## Homo sapiens MCTP2, Multiple C2 and transmembrane domain-containing protein 2

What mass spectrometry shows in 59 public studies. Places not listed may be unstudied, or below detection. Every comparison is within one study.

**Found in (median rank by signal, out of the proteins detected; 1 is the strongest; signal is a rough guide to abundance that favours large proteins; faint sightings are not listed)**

* HEL cells [no. 660 of 5500 (1 study)]
* PEO1 cells [no. 1900 of 6300 (1 study)]
* NALM-6 cells [no. 2800 of 8100 (1 study)]
* blood neutrophils [no. 2100 of 4000 (7 studies, 740 to 2900)]
* OCI-Ly1 cells [no. 3500 of 7900 (1 study)]
* skin-derived mast cells [no. 2600 of 4100 (1 study)]
* peripheral blood AML blasts [no. 3000 of 5500 (1 study)]
* CaOV3 cells [no. 2900 of 5000 (1 study)]
* JJN-3 cells [no. 4000 of 8400 (1 study)]
* bone marrow plasma cells [no. 3500 of 5900 (1 study)]
* CD34+ hematopoietic stem/progenitor cells [no. 3800 of 7000 (1 study)]
* VCaP cells [no. 3700 of 6300 (2 studies, 3600 to 3700)]
* LNCaP cells [no. 4000 of 7400 (2 studies, 3200 to 4800)]
* peripheral blood leukemia cells [no. 3500 of 5600 (2 studies, 3300 to 3700)]
* lymphoma cell lines [no. 4500 of 9100 (1 study)]
* CD8+ CAR-T cells [no. 3700 of 6400 (1 study)]
* U-87 MG cells [no. 3600 of 5400 (2 studies, 1500 to 5600)]
* KBM-7 cells [no. 4300 of 7500 (1 study)]
* ME-1 cells [no. 3700 of 5800 (1 study)]
* cervical squamous cell carcinoma cells [no. 4000 of 6300 (1 study)]
* colorectal tumor [no. 5000 of 10000 (1 study)]
* NCI-H929 cells [no. 4700 of 8500 (1 study)]
* HCT116 cells [no. 5000 of 9000 (2 studies, 4200 to 5700)]
* H441 cells [no. 4700 of 7700 (2 studies, 4200 to 5100)]
* valve interstitial cells [no. 4800 of 7600 (1 study)]
* MEG-01 cells [no. 4800 of 7300 (2 studies, 4700 to 4900)]
* OVCAR-3 cells [no. 4800 of 7300 (1 study)]
* OV231 cells [no. 4800 of 7200 (1 study)]
* mobilized peripheral blood CD34+ cells [no. 5200 of 8300 (1 study)]
* LP-1 cells [no. 5100 of 8100 (1 study)]
* SU.86.86 cells [no. 5100 of 7900 (1 study)]
* DAOY cells [no. 4900 of 7000 (1 study)]
* urothelial cells (Homo sapiens with BK polyomavirus) [no. 5200 of 7500 (1 study)]
* SW1463 cells [no. 5600 of 8600 (1 study)]
* NCI-H660 cells [no. 5900 of 9500 (1 study)]
* pancreatic tumor [no. 5300 of 7600 (1 study)]
* LS180 cells [no. 6600 of 11000 (1 study)]
* prostate cancer cells [no. 6400 of 9600 (1 study)]
* SK-MEL-28 cells [no. 7000 of 11000 (1 study)]

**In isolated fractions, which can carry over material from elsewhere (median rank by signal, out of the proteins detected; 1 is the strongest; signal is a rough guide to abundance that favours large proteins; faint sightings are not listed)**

* MDA-MB-231 cells, mitochondria [no. 240 of 2100 (1 study)]
* MCF-12F cells, mitochondria [no. 390 of 2100 (1 study)]
* T47D cells, mitochondria [no. 620 of 2100 (1 study)]

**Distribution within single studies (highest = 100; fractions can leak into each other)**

* prostate cancer cell lines 100, upper aerodigestive tract cancer cell lines 84, urinary tract cancer cells 70, haematopoietic and lymphoid cancer cell lines 61, down to breast cancer cell lines 20
* SUM149PT cells 100, T47D cells 16, BT-20 cells 16, HCC38 cells 15, down to CAL-51 cells 8
* TALL-104 cells 100, NALM-6 cells 67, Kasumi-2 cells 50, COG-LL-355h cells 42, down to COG-LL-394h cells 8
* MDA-MB-231 cells mitochondria 100, MCF-12F cells mitochondria 55, T47D cells mitochondria 25

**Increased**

* DMAG-17 (3 days) vs untreated, in proliferative early-passage human IMR90 lung fibroblasts: 1.8-fold (n=3)
* replicative senescence vs proliferative, in human IMR90 lung fibroblasts: 1.7-fold (n=4)
* replicative senescence vs proliferative, both treated with 8 uM Bortezomib for 4 h, in human IMR90 lung fibroblasts: 1.7-fold (n=4)
* aging vs control, in human WI-38 fibroblast cells: 2.1-fold

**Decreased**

* doxycycline-induced EWSR1-FLI1 knockdown vs untreated, in human EW-7 Ewing sarcoma cells with doxycycline-inducible EWSR1-FLI1 shRNA: 1.6-fold (n=3)
* hypoxia (1% O2, 1 week) vs normoxia (21% O2), in human HEK293 wild-type cells: 2.1-fold (n=3)
* large cell neuroendocrine carcinoma vs adenocarcinoma, in early-stage non-small cell lung cancer tumours: 1.3-fold (n=10)
* MZ1-resistant vs parental, in human SUM159 breast cancer cells: quantified only in parental (n=4)

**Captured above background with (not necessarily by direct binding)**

* PRICKLE2 miniTurboID vs miniTurboID alone, in streptavidin pull-downs of biotinylated proteins from human HEK293 T-REx cells expressing miniTurboID-V5: 24-fold (n=5)
* PRICKLE3 miniTurboID vs miniTurboID alone, in streptavidin pull-downs of biotinylated proteins from human HEK293 T-REx cells expressing miniTurboID-V5: 23-fold (n=5)

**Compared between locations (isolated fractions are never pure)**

* membrane/organelle fraction vs cytosol, resting cells, in Homo sapiens CD4+ T cells: 3.4-fold higher (n=3)
* KURAMOCHI vs CAOV3 cells, in Homo sapiens: quantified only in CAOV3 (n=6)

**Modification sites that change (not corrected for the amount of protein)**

* S11 phosphorylation (Q6DN12): SCF (30 min) vs untreated, in human skin-derived mast cells cultured from skin: 1.6-fold higher (n=3)
* S11 phosphorylation (Q6DN12): SCF (30 min) vs untreated, in human skin-derived mast cells cultured from foreskin tissue: 1.6-fold higher (n=3)
* S134 phosphorylation (Q6DN12): additional 10% serum (10 min) vs untreated, in human SU-DHL-4 cells: 3-fold lower (n=4)
* S347 phosphorylation (Q6DN12): 30 min anti-IgM stimulation vs unstimulated, both with DMSO solvent, in human BL-2 Burkitt lymphoma cells: 1.5-fold higher (n=2)
* S49 phosphorylation (Q6DN12): 10% serum (10 min) vs untreated, in human BT-474 cells: 23-fold lower (n=4)
* S49 phosphorylation (Q6DN12): 10% serum (10 min) vs untreated, in human DLD-1 cells: 10-fold higher (n=4)
* S49 phosphorylation (Q6DN12): 10% serum (10 min) vs untreated, in human HaCaT cells: 1.6-fold higher (n=4)
* S51 phosphorylation (Q6DN12): 10% serum (10 min) vs untreated, in human BT-474 cells: 2.4-fold lower (n=4)
* S51 phosphorylation (Q6DN12): 10% serum (10 min) vs untreated, in human DLD-1 cells: 4.5-fold lower (n=4)
* S77 phosphorylation (Q6DN12): 10% serum (10 min) vs untreated, in human HaCaT cells: 8.1-fold lower (n=4)